# Staphylococcus aureus 2,3-bisphosphoglycerate-independent phosphoglycerate mutase (gpmI) [Q2G029]

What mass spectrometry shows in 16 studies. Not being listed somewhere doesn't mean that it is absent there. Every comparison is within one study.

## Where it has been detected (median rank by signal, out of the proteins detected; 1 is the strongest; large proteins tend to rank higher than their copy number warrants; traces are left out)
  cultured cells; #140 of 1400 (15 studies, middle half 120 to 240)

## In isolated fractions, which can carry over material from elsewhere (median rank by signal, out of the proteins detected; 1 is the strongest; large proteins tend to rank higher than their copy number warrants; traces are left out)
  cultured cells, culture medium; #210 of 1100 (2 studies, 180 to 250)

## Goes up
  A549 cell infection environment vs TSB medium — ciprofloxacin-resistant Staphylococcus aureus (strain NCTC 8325 background) — 2x (n=3)
  A549 cell infection environment vs TSB medium — ciprofloxacin-sensitive Staphylococcus aureus (strain NCTC 8325 background) — 2.1x (n=3)
  monensin-resistant mutant 3 vs susceptible parent strain — Staphylococcus aureus USA300 JE2 strains grown in Mueller-Hinton broth — 1.3x (n=2)
  TiO2 nanotube surface vs plain 3D-printed titanium surface — Staphylococcus aureus NCTC 8325 bacteria adhered to 3D-printed Ti-6Al-4V ELI surfaces for 8 h — 2.1x (n=3)

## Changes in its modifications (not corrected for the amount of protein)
  S62 phosphorylation (Q2G029): pknB deletion vs wild type — Staphylococcus aureus cultures exposed to acidic DMEM — 1.9x higher (n=4)